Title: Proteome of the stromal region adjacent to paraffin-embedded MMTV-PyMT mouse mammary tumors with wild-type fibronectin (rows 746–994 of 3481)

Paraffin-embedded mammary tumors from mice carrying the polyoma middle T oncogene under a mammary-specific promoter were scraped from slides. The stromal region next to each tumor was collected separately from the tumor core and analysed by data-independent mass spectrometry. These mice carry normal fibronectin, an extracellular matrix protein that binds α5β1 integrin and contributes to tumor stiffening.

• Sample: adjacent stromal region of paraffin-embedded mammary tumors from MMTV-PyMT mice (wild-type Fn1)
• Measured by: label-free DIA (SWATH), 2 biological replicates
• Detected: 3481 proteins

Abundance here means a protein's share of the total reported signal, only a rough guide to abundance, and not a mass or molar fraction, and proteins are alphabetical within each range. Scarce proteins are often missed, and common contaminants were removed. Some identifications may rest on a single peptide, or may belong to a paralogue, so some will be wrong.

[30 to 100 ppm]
Aass; Abracl; Acad9; Acadm; Aco1; Aco2; Acot1; Actr3; Acyp1; Adh5; Adk; Aebp1; Ahsa1; Anxa7; Api5; Apmap; Apod; Aqp1; Aqp5; Arg1; Arhgdib; Arl1; Arl8a/Arl8b; Arpc1b; Asah1; Asl; Atic; Atp5mk; Atp6ap2; Atp6v1e1.
Azgp1; Blmh; Btd; C4bpa; C5; Cald1; Cand1; Capzb; Cavin2; Cbx1; Ccdc190; Cct2; Cct3; Cct5; Cct7; Ces1; Cfhr4; Clta; Cma1; Col15a1; Col18a1; Col3a1; Col4a1; Col5a3; Col7a1; Copa; Coro1a; Cox5a; Cox6b1; Cpb2.
Cpn2; Crip1; Crk; Csad; Csrp1; Cst3; Ctnna1; Ctss; Cyc1; Cyp2a5; Dctn2; Ddx3y/Ddx3x; Ddx6; Dhx15; Dhx9; Dnaja2; Dnajc3; Dnajc8; Dpp3; Dpysl2; Echs1; Eci1; Ehd2; Eif2s3x; Eif3f; Eif4h; Eln; Epcam; Etf1; Fam3c.
Fbln2; Fen1; Fkbp11; Fkbp1a; Fkbp3; Flnc; FRRS1; G3bp1; G6pdx; Gaa; Gapdhs; Gda; Glod4; Glud1; Gm2a; Gmfb; Gnai2; Gnb2; Gsr; Gstt2/Gstt3; Gulo; H2ac20/Hist2h2aa1; Hadha; Hars1; HC; Hk1; Hk2/Hk1; Hmgb3; Hnrnpa0; Hspg2.
Idh2; Ifitm3; IgG1 anti-TS1 VL; Ighv1-81; Igkv6-23; Igkv7-33; Igkv8-28; Irga8; Jchain; Kars1; Lamc1; Limch1; Lipa; Lman1; Lman2; Lmnb2; Lsm4; Ltbp3; Lxn; Magoh/Magohb; Man2b1; Mapk15; Mia; Mlec; Myh1; Ndufa6; Ndufb11; Ndufs3; Niban2; Nqo1.
Nras; Nudc; Nudt21; Nup205; Nutf2; Olfml3; Pak2; Pc; Pdcd6; Pdgfc; Pdha1; Pdhb; Pdlim1; Pepd; Pgrmc1; Phgdh; Plec; Plin3; Plod1; Pnp; Pon1; Ppp2r1a; Ppp3ca; Ppt1; Prg2; Prmt1; Prpf19; Prps2; Prxl2a; Psmb7.
Psmb9; Psmc1; Psmc3; Psmc4; Psmd14; Psmd3; Psmd8; Psme3; Ptpa; Puf60; Pura; Purb; Rab18; Rab25; Rap2b/Rap2c; Rbm3; Rcn3; Rnps1; Rpl29; Rpl32; Rras/Rras2; Rtn3; Rtn4; Ruvbl1; S100a4; Sars1; Sec31a; Sec61b; Septin9; Serbp1.
Serpina3m/Serpina3n; Serpinf1; Sf3b3; Shmt2; Slc25a11; Snrpa1; Snrpg; Snx12; Snx2/Snx1; Sorbs2; Sptan1; Srm; Srsf6; Stt3a; Suclg1; Syne3; Syngr2; Tardbp; Tbca; Tcof1; Tcp1; Tgm2; Tln1; Tmod3; Top1; Tpd52; Tpm1; Tpp1; Tra2b; Trim28.
Tspo; Ttc27; Tubb2a/Tubb2b; Ube2i; Uqcrfs1; Urah; Usp5; Ybx1; Ywhaq.